## NCU07672 (CUE domain-containing protein), Neurospora crassa

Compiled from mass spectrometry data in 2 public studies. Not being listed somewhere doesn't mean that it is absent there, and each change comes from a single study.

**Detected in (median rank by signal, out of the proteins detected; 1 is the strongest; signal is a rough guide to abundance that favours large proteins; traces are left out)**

conidia: no. 1900 of 3600 (1 study)
mycelium: no. 2100 of 3600 (1 study)
cultured cells: no. 2400 of 3600 (1 study)